# Saccharomyces cerevisiae TIF34 – Eukaryotic translation initiation factor 3 subunit I [P40217]

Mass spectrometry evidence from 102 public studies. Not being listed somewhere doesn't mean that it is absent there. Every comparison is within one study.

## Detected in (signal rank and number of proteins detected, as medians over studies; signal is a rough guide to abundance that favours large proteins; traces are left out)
cultured cells	rank 420 of 2800 (91 studies, middle half 320 to 570)
colonies	rank 540 of 2500 (1 study)
meiotic cells	rank 690 of 2600 (1 study)

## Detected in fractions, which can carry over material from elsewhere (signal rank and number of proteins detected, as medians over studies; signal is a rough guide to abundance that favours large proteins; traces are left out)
cultured cells, crude membranes	rank 150 of 3500 (1 study)
cultured cells, 78,000 g pellet	rank 140 of 2800 (1 study)
cultured cells, 24,000 g pellet	rank 220 of 3400 (1 study)
cultured cells, insoluble fraction	rank 200 of 3000 (2 studies, 180 to 230)
cultured cells, polysome fraction F2 (disomes)	rank 120 of 920 (1 study)
cultured cells, nucleus	rank 220 of 3300 (1 study)
cultured cells, polysome fraction F3	rank 120 of 840 (1 study)
cultured cells, polysome fraction F4	rank 140 of 810 (1 study)
cultured cells, monosome fraction F1	rank 150 of 1000 (1 study)
cultured cells, cytosol	rank 250 of 2600 (1 study)
cultured cells, heavy polysome fraction F5	rank 130 of 680 (1 study)
cultured cells, ribosomes	rank 230 of 1900 (1 study)
cultured cells, soluble fraction	rank 280 of 2700 (3 studies, 230 to 280)
cultured cells, 12,000 g pellet	rank 340 of 3600 (1 study)
cultured cells, 1,000 g pellet	rank 400 of 3900 (1 study)
cultured cells, size-exclusion fraction 6 (high molecular weight)	rank 170 of 580 (1 study)
cultured cells, size-exclusion fraction 5 (high molecular weight)	rank 180 of 610 (1 study)
cultured cells, 3,000 g pellet	rank 510 of 3900 (1 study)
cultured cells, 6,000 g pellet	rank 560 of 4000 (1 study)
cultured cells, chromatin	rank 620 of 4300 (2 studies, 450 to 790)
cultured cells, carbonate-washed membranes	rank 540 of 2900 (1 study)

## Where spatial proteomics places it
cytosol	yeast cells

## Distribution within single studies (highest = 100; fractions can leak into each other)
fractions of cultured cells: crude membranes 100, whole 81, ER membranes, Rtn1 immunoisolation 53, carbonate-washed membranes 42
fractions of cultured cells: 100 kDa filter retentate 100, 50 kDa filter retentate 34, 30 kDa filter retentate 27
fractions of cultured cells: 78,000 g pellet 100, cytosol 45, 24,000 g pellet 39, 1,000 g pellet 28, down to 6,000 g pellet 17

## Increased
shaking vs static culture [Saccharomyces cerevisiae yeast cells grown in YPD medium]: 2.7x (n=3)

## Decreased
tunicamycin (4 h) vs untreated [wild-type Saccharomyces cerevisiae cells grown in SCD medium]: 1.8x (n=4)
37 °C for 30 min then recovery at 25 °C vs 25 °C [soluble fraction of Saccharomyces cerevisiae cultures]: 1.6x (n=3)
42 °C for 30 min then recovery at 25 °C vs 25 °C [soluble fraction of Saccharomyces cerevisiae cultures]: 1.6x (n=3)
46 °C for 30 min vs 25 °C [soluble fraction of Saccharomyces cerevisiae cultures]: 2.4x (n=3)
ethanol vs glucose as carbon source, wild type [Saccharomyces cerevisiae cells]: 1.7x (n=4)

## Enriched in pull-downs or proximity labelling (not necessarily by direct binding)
Taf2-Flag pull-down vs untagged strain [anti-FLAG pull-downs from Saccharomyces cerevisiae cells]: 2.6x (n=3)
wild-type uS5-FTP pull-down vs FTP alone [FTP affinity purifications from Saccharomyces cerevisiae cells]: quantified only in uS5 wild type (n=4)
Myc-tagged wild-type Stm1 pull-down vs control pull-down [anti-Myc pull-downs from Saccharomyces cerevisiae cells]: quantified only in Stm1 WT (n=3)
Myc-tagged N-terminal deletion Stm1 pull-down vs control pull-down [anti-Myc pull-downs from Saccharomyces cerevisiae cells]: quantified only in Stm1 deltaN (n=3)
GFP-Atg11 pull-down vs GFP alone [anti-GFP pull-downs from phosphate-starved Saccharomyces cerevisiae cells]: 45x (n=4)

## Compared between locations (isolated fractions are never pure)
pellet vs supernatant fraction, unstressed [high-speed sedimentation fractions of cross-linked lysate of Saccharomyces cerevisiae cells expressing Myc-tagged Tpk3]: 3x lower (n=3)